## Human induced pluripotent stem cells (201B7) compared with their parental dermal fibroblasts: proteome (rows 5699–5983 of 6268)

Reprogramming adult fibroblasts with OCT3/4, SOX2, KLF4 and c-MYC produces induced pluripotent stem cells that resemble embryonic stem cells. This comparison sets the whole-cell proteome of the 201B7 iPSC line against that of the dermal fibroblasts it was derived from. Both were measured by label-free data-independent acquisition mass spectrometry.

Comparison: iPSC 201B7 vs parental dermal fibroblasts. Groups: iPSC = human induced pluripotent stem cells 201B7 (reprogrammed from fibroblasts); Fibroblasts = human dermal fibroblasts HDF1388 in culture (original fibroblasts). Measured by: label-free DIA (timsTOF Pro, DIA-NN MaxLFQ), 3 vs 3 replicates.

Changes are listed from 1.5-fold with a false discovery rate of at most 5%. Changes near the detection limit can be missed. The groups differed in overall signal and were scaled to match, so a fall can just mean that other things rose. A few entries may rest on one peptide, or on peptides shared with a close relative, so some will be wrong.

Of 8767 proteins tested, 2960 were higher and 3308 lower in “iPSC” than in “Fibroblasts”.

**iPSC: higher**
• RIOK2 | 1.6-fold, 3/3 agree, q=0.004
• SORD | 1.6-fold, 3/3 agree, q=0.0001
• AIG1 | 1.6-fold, 3/3 agree, q=0.0004
• RPP40 | 1.6-fold, 3/3 agree, q=8e-05
• NBN | 1.6-fold, 3/3 agree, q=0.0004
• IDH1 | 1.6-fold, 3/3 agree, q=0.0008
• GPALPP1 | 1.6-fold, 3/3 agree, q=0.0008
• MSTO1 | 1.6-fold, 3/3 agree, q=0.002
• MCAT | 1.6-fold, 3/3 agree, q=0.0004
• ANAPC7 | 1.6-fold, 3/3 agree, q=7e-05
• EEF1AKMT2 | 1.6-fold, 3/3 agree, q=0.003
• HSPBAP1 | 1.6-fold, 3/3 agree, q=0.006
• HPDL | 1.6-fold, 3/3 agree, q=0.04
• ECPAS | 1.6-fold, 3/3 agree, q=2e-05
• SURF6 | 1.6-fold, 3/3 agree, q=0.004
• PLCL2 | 1.6-fold, 3/3 agree, q=0.004
• PGP | 1.6-fold, 3/3 agree, q=3e-05
• ASMTL | 1.6-fold, 3/3 agree, q=5e-05
• GIGYF1 | 1.6-fold, 3/3 agree, q=0.0002
• CD2BP2 | 1.6-fold, 3/3 agree, q=0.002
• BOD1 | 1.6-fold, 3/3 agree, q=0.001
• PA2G4 | 1.6-fold, 3/3 agree, q=0.0002
• TRDMT1 | 1.6-fold, 3/3 agree, q=0.006
• MRPL30 | 1.6-fold, 3/3 agree, q=0.0002
• MARCHF6 | 1.6-fold, 3/3 agree, q=0.02
• CMC2 | 1.6-fold, 3/3 agree, q=0.001
• NCK2 | 1.6-fold, 3/3 agree, q=0.002
• PLCB3 | 1.6-fold, 3/3 agree, q=8e-05
• RANBP2 | 1.6-fold, 3/3 agree, q=4e-05
• GALNT12 | 1.6-fold, 3/3 agree, q=0.02
• PPOX | 1.6-fold, 3/3 agree, q=0.001
• PDHX | 1.6-fold, 3/3 agree, q=0.0005
• PDXP | 1.6-fold, 3/3 agree, q=0.0001
• GLRX3 | 1.6-fold, 3/3 agree, q=0.0001
• TCF12 | 1.6-fold, 3/3 agree, q=0.006
• DUSP23 | 1.6-fold, 3/3 agree, q=0.0002
• XAB2 | 1.6-fold, 3/3 agree, q=0.0002
• MTHFD1 | 1.6-fold, 3/3 agree, q=2e-05
• RBM34 | 1.6-fold, 3/3 agree, q=0.0001
• NUP188 | 1.6-fold, 3/3 agree, q=8e-05
• RCCD1 | 1.6-fold, 3/3 agree, q=0.001
• RPL19 | 1.6-fold, 3/3 agree, q=0.0004
• FARS2 | 1.6-fold, 3/3 agree, q=0.0009
• MED10 | 1.6-fold, 3/3 agree, q=0.0006
• NDUFA3 | 1.6-fold, 3/3 agree, q=0.01
• MRPL45 | 1.6-fold, 3/3 agree, q=0.002
• RTRAF | 1.6-fold, 3/3 agree, q=0.0002
• ATPAF2 | 1.6-fold, 3/3 agree, q=0.0002
• CIB1 | 1.6-fold, 3/3 agree, q=0.01
• BRIP1 | 1.6-fold, 3/3 agree, q=0.009
• ACP1 | 1.6-fold, 3/3 agree, q=2e-05
• TRUB1 | 1.6-fold, 3/3 agree, q=0.0004
• EDC3 | 1.6-fold, 3/3 agree, q=0.0005
• TOMM34 | 1.6-fold, 3/3 agree, q=0.005
• PARS2 | 1.6-fold, 3/3 agree, q=0.01
• PCYOX1L | 1.6-fold, 3/3 agree, q=0.0002
• CUL3 | 1.6-fold, 3/3 agree, q=3e-05
• POP4 | 1.6-fold, 3/3 agree, q=0.003
• SRSF1 | 1.6-fold, 3/3 agree, q=0.003
• MOV10 | 1.6-fold, 3/3 agree, q=0.0005
• CARM1 | 1.6-fold, 3/3 agree, q=7e-05
• WDR59 | 1.6-fold, 3/3 agree, q=0.0001
• DCP1B | 1.6-fold, 3/3 agree, q=0.0007
• PIP4K2C | 1.6-fold, 3/3 agree, q=0.0004
• BRD8 | 1.6-fold, 3/3 agree, q=0.01
• SMIM12 | 1.6-fold, 3/3 agree, q=0.0002
• SCYL2 | 1.6-fold, 3/3 agree, q=0.0007
• MAPRE1 | 1.6-fold, 3/3 agree, q=8e-05
• DMXL1 | 1.6-fold, 3/3 agree, q=0.001
• TIMM44 | 1.6-fold, 3/3 agree, q=4e-05
• EIF4G1 | 1.6-fold, 3/3 agree, q=0.0001
• MRPS30 | 1.6-fold, 3/3 agree, q=0.001
• ADISSP | 1.6-fold, 3/3 agree, q=3e-05
• RANGAP1 | 1.6-fold, 3/3 agree, q=0.002
• RNF167 | 1.6-fold, 3/3 agree, q=0.0004
• ZFR | 1.6-fold, 3/3 agree, q=0.0002
• GADD45GIP1 | 1.6-fold, 3/3 agree, q=0.0004
• HLTF | 1.6-fold, 3/3 agree, q=0.0005
• MAGI1 | 1.6-fold, 3/3 agree, q=0.0008
• GEMIN6 | 1.6-fold, 3/3 agree, q=0.0004
• RBFOX2 | 1.6-fold, 3/3 agree, q=0.0001
• ATP13A2 | 1.6-fold, 3/3 agree, q=0.003
• PPP1CC | 1.6-fold, 3/3 agree, q=0.005
• RABL6 | 1.6-fold, 3/3 agree, q=0.0001
• ZCCHC17 | 1.6-fold, 3/3 agree, q=0.001
• PCTP | 1.6-fold, 3/3 agree, q=0.008
• COX15 | 1.6-fold, 3/3 agree, q=0.02
• MEGF8 | 1.6-fold, 3/3 agree, q=0.005
• ACBD6 | 1.6-fold, 3/3 agree, q=0.0002
• SGF29 | 1.6-fold, 3/3 agree, q=0.002
• AP1G1 | 1.6-fold, 3/3 agree, q=5e-05
• PAF1 | 1.6-fold, 3/3 agree, q=0.0001
• ZWILCH | 1.6-fold, 3/3 agree, q=0.004
• RPL26 | 1.6-fold, 3/3 agree, q=0.0009
• RUVBL1 | 1.6-fold, 3/3 agree, q=2e-05
• UBLCP1 | 1.6-fold, 3/3 agree, q=9e-05
• RAD9A | 1.6-fold, 3/3 agree, q=0.006
• CAMK2D | 1.6-fold, 3/3 agree, q=0.002
• COQ6 | 1.6-fold, 3/3 agree, q=0.0004
• RAF1 | 1.6-fold, 3/3 agree, q=0.0008
• TMEM161A | 1.6-fold, 3/3 agree, q=0.0003
• HSPD1 | 1.6-fold, 3/3 agree, q=0.0003
• CPS1 | 1.6-fold, 3/3 agree, q=0.001
• ELP1 | 1.6-fold, 3/3 agree, q=9e-05
• CNOT7 | 1.6-fold, 3/3 agree, q=0.0005
• FBL | 1.6-fold, 3/3 agree, q=2e-05
• ZNF622 | 1.6-fold, 3/3 agree, q=0.0008
• SMYD3 | 1.6-fold, 3/3 agree, q=0.007
• IDE | 1.6-fold, 3/3 agree, q=4e-05
• OLFM2 | 1.6-fold, 3/3 agree, q=0.001
• PEX11G | 1.6-fold, 3/3 agree, q=0.01
• NAMPT | 1.6-fold, 3/3 agree, q=4e-05
• FAM107B | 1.6-fold, 3/3 agree, q=0.01
• MRPL22 | 1.6-fold, 3/3 agree, q=0.0001
• RHOT2 | 1.6-fold, 3/3 agree, q=8e-05
• USP34 | 1.6-fold, 3/3 agree, q=0.002
• CSNK2A2 | 1.6-fold, 3/3 agree, q=0.0003
• SYNRG | 1.6-fold, 3/3 agree, q=0.0009
• TUT4 | 1.6-fold, 3/3 agree, q=0.02
• ASDURF | 1.6-fold, 3/3 agree, q=0.0001
• WIPF2 | 1.6-fold, 3/3 agree, q=0.0009
• TBL1XR1 | 1.6-fold, 3/3 agree, q=0.0001
• FDPS | 1.6-fold, 3/3 agree, q=0.0007
• NUP37 | 1.6-fold, 3/3 agree, q=0.0001
• RPS10 | 1.6-fold, 3/3 agree, q=3e-05
• NCBP3 | 1.6-fold, 3/3 agree, q=0.0003
• NFATC2IP | 1.6-fold, 3/3 agree, q=0.005
• ZNF277 | 1.6-fold, 3/3 agree, q=0.04
• LZTS2 | 1.6-fold, 3/3 agree, q=0.0009
• ITGA6 | 1.6-fold, 3/3 agree, q=0.007
• WDR87 | 1.6-fold, 3/3 agree, q=0.02
• COA5 | 1.5-fold, 3/3 agree, q=0.03
• TXNDC12 | 1.5-fold, 3/3 agree, q=0.0003
• EFTUD2 | 1.5-fold, 3/3 agree, q=6e-05
• BCLAF3 | 1.5-fold, 3/3 agree, q=0.006
• EIF2AK3 | 1.5-fold, 3/3 agree, q=0.004
• NUP153 | 1.5-fold, 3/3 agree, q=0.0005
• FADS1 | 1.5-fold, 3/3 agree, q=0.009
• GABARAPL1 | 1.5-fold, 3/3 agree, q=0.005
• UBQLN1 | 1.5-fold, 3/3 agree, q=0.007
• EWSR1 | 1.5-fold, 3/3 agree, q=0.02
• NUP88 | 1.5-fold, 3/3 agree, q=5e-05

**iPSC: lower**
• BBS1 | 1.8-fold, 3/3 agree, q=0.0001
• PHF2 | 1.8-fold, 3/3 agree, q=0.0006
• BCL2L1 | 1.8-fold, 3/3 agree, q=0.0003
• NACC2 | 1.8-fold, 3/3 agree, q=0.008
• ARHGEF6 | 1.8-fold, 3/3 agree, q=0.0003
• LRRFIP1 | 1.8-fold, 3/3 agree, q=5e-05
• CFL1 | 1.8-fold, 3/3 agree, q=2e-05
• C11orf54 | 1.8-fold, 3/3 agree, q=0.0002
• TOR1AIP1 | 1.8-fold, 3/3 agree, q=0.0001
• SMAD5 | 1.8-fold, 3/3 agree, q=0.004
• CLTC | 1.8-fold, 3/3 agree, q=4e-06
• SNX8 | 1.8-fold, 3/3 agree, q=4e-05
• SLC30A9 | 1.8-fold, 3/3 agree, q=0.0001
• TEAD1 | 1.8-fold, 3/3 agree, q=0.002
• BLOC1S2 | 1.8-fold, 3/3 agree, q=0.0003
• MFSD10 | 1.8-fold, 3/3 agree, q=2e-05
• CCSER2 | 1.8-fold, 2/2 agree, q=0.009
• PDP1 | 1.8-fold, 3/3 agree, q=0.001
• BBS4 | 1.8-fold, 3/3 agree, q=0.005
• SELENOO | 1.8-fold, 3/3 agree, q=0.0004
• CDK5RAP3 | 1.8-fold, 3/3 agree, q=3e-05
• SLC12A6 | 1.8-fold, 3/3 agree, q=0.01
• PPP2R3C | 1.8-fold, 3/3 agree, q=0.0007
• NANS | 1.7-fold, 3/3 agree, q=0.0003
• BCL10 | 1.7-fold, 3/3 agree, q=0.002
• SIPA1L1 | 1.7-fold, 3/3 agree, q=0.001
• RMDN1 | 1.7-fold, 3/3 agree, q=2e-05
• ATP6AP1 | 1.7-fold, 3/3 agree, q=7e-05
• ANKMY2 | 1.7-fold, 3/3 agree, q=0.0003
• ARGLU1 | 1.7-fold, 3/3 agree, q=0.0002
• MTMR2 | 1.7-fold, 3/3 agree, q=0.0004
• SRGAP2 | 1.7-fold, 3/3 agree, q=0.0008
• CAPZA2 | 1.7-fold, 3/3 agree, q=5e-05
• OSCP1 | 1.7-fold, 3/3 agree, q=0.007
• FLNB | 1.7-fold, 3/3 agree, q=3e-05
• COX14 | 1.7-fold, 3/3 agree, q=8e-05
• OSBPL9 | 1.7-fold, 3/3 agree, q=0.0001
• IPO9 | 1.7-fold, 3/3 agree, q=0.0002
• AAK1 | 1.7-fold, 3/3 agree, q=4e-05
• ANKRD54 | 1.7-fold, 3/3 agree, q=0.005
• GOSR2 | 1.7-fold, 3/3 agree, q=0.0001
• UBR1 | 1.7-fold, 3/3 agree, q=3e-05
• MCCC1 | 1.7-fold, 3/3 agree, q=3e-05
• SEC63 | 1.7-fold, 3/3 agree, q=9e-05
• ABCC1 | 1.7-fold, 3/3 agree, q=2e-05
• DNAJC3 | 1.7-fold, 3/3 agree, q=2e-05
• MACO1 | 1.7-fold, 3/3 agree, q=0.001
• NRBF2 | 1.7-fold, 3/3 agree, q=3e-05
• ZFYVE9 | 1.7-fold, 3/3 agree, q=0.003
• PTPRK | 1.7-fold, 3/3 agree, q=0.0001
• RPE | 1.7-fold, 3/3 agree, q=0.0009
• ENO1 | 1.7-fold, 3/3 agree, q=0.0001
• PGS1 | 1.7-fold, 3/3 agree, q=0.0007
• DCAF10 | 1.7-fold, 3/3 agree, q=0.002
• KIF3B | 1.7-fold, 3/3 agree, q=0.0001
• PIK3CD | 1.7-fold, 3/3 agree, q=0.0008
• RMND1 | 1.7-fold, 3/3 agree, q=0.0002
• SLC35C1 | 1.7-fold, 3/3 agree, q=0.01
• VPS13D | 1.7-fold, 3/3 agree, q=0.001
• RAB2A | 1.7-fold, 3/3 agree, q=2e-05
• RBMXL1 | 1.7-fold, 3/3 agree, q=0.003
• GOLM2 | 1.7-fold, 3/3 agree, q=0.0001
• ZDHHC12 | 1.7-fold, 3/3 agree, q=0.004
• ZNF646 | 1.7-fold, 3/3 agree, q=0.01
• EXOC5 | 1.7-fold, 3/3 agree, q=5e-05
• HECW2 | 1.7-fold, 3/3 agree, q=0.0007
• SLC25A40 | 1.7-fold, 3/3 agree, q=0.0009
• SLAIN2 | 1.7-fold, 3/3 agree, q=0.0002
• ATL1 | 1.7-fold, 3/3 agree, q=0.002
• MGRN1 | 1.7-fold, 3/3 agree, q=0.0006
• DYNLL1 | 1.7-fold, 3/3 agree, q=0.005
• LSS | 1.7-fold, 3/3 agree, q=2e-05
• URI1 | 1.7-fold, 3/3 agree, q=0.0008
• DNAJC30 | 1.7-fold, 3/3 agree, q=0.001
• PNPLA8 | 1.7-fold, 3/3 agree, q=0.005
• ZNF148 | 1.7-fold, 2/2 agree, q=0.005
• HYAL2 | 1.7-fold, 3/3 agree, q=0.01
• TUBGCP5 | 1.7-fold, 3/3 agree, q=0.0008
• EPS15L1 | 1.7-fold, 3/3 agree, q=3e-05
• YKT6 | 1.7-fold, 3/3 agree, q=9e-05
• ZFYVE1 | 1.7-fold, 3/3 agree, q=0.0002
• ALG9 | 1.7-fold, 3/3 agree, q=0.002
• REEP4 | 1.7-fold, 3/3 agree, q=0.01
• ARMC9 | 1.7-fold, 3/3 agree, q=0.0001
• ATP6V1A | 1.7-fold, 3/3 agree, q=0.0008
• NT5DC3 | 1.7-fold, 3/3 agree, q=0.0007
• ECHS1 | 1.7-fold, 3/3 agree, q=2e-05
• LARP6 | 1.7-fold, 3/3 agree, q=0.001
• NHLRC3 | 1.7-fold, 3/3 agree, q=0.003
• AKAP10 | 1.7-fold, 3/3 agree, q=0.0004
• REXO2 | 1.7-fold, 3/3 agree, q=0.0002
• CAPZB | 1.7-fold, 3/3 agree, q=0.0006
• DSP | 1.7-fold, 3/3 agree, q=0.009
• WDR1 | 1.7-fold, 3/3 agree, q=3e-05
• UBXN4 | 1.7-fold, 3/3 agree, q=0.0004
• FBH1 | 1.7-fold, 3/3 agree, q=0.02
• ATG14 | 1.7-fold, 3/3 agree, q=0.03
• BLVRA | 1.7-fold, 3/3 agree, q=8e-05
• PALS1 | 1.7-fold, 3/3 agree, q=0.0003
• VCPIP1 | 1.7-fold, 3/3 agree, q=0.0001
• CTBP1 | 1.7-fold, 3/3 agree, q=7e-05
• PRDM11 | 1.7-fold, 2/2 agree, q=0.01
• SFXN4 | 1.7-fold, 3/3 agree, q=0.01
• MYCBP2 | 1.7-fold, 3/3 agree, q=0.0003
• EGLN1 | 1.7-fold, 3/3 agree, q=0.0002
• MON1A | 1.7-fold, 3/3 agree, q=0.02
• FUNDC2 | 1.7-fold, 3/3 agree, q=0.0005
• WIPI2 | 1.7-fold, 3/3 agree, q=0.004
• NDUFS1 | 1.7-fold, 3/3 agree, q=7e-05
• AIMP2 | 1.7-fold, 3/3 agree, q=0.0003
• NSUN7 | 1.7-fold, 2/2 agree, q=0.05
• MTCH2 | 1.7-fold, 3/3 agree, q=2e-05
• ANK1 | 1.7-fold, 3/3 agree, q=0.004
• ATG7 | 1.7-fold, 3/3 agree, q=5e-05
• RIC1 | 1.7-fold, 3/3 agree, q=0.007
• ACE | 1.7-fold, 3/3 agree, q=0.001
• CCDC127 | 1.7-fold, 3/3 agree, q=0.0003
• NDE1 | 1.7-fold, 3/3 agree, q=0.001
• FLCN | 1.7-fold, 3/3 agree, q=0.001
• CHP1 | 1.7-fold, 3/3 agree, q=0.0002
• SLC12A9 | 1.7-fold, 3/3 agree, q=9e-05
• GLI3 | 1.7-fold, 3/3 agree, q=0.03
• SZRD1 | 1.7-fold, 3/3 agree, q=0.0003
• RPP38 | 1.7-fold, 3/3 agree, q=6e-05
• UBE2B | 1.7-fold, 3/3 agree, q=0.007
• TMEM35B | 1.7-fold, 3/3 agree, q=0.001
• ARFRP1 | 1.7-fold, 3/3 agree, q=0.0006
• HIVEP1 | 1.7-fold, 3/3 agree, q=0.001
• TBCK | 1.7-fold, 3/3 agree, q=9e-05
• RAP2A | 1.7-fold, 3/3 agree, q=0.02
• DOCK11 | 1.7-fold, 3/3 agree, q=0.0002
• ABRAXAS2 | 1.7-fold, 3/3 agree, q=0.0002
• IGBP1 | 1.7-fold, 3/3 agree, q=8e-05
• SLC12A2 | 1.7-fold, 3/3 agree, q=0.0005
• TMED4 | 1.7-fold, 3/3 agree, q=4e-05
• SCPEP1 | 1.7-fold, 3/3 agree, q=0.0003
• TAOK1 | 1.7-fold, 3/3 agree, q=0.0001
• RPS26 | 1.7-fold, 3/3 agree, q=0.01
• JMJD6 | 1.7-fold, 3/3 agree, q=0.002
• SKIC3 | 1.7-fold, 3/3 agree, q=6e-05
• ROBO1 | 1.7-fold, 3/3 agree, q=0.0004
• ADAM10 | 1.7-fold, 3/3 agree, q=0.0001
• PHAF1 | 1.7-fold, 3/3 agree, q=0.003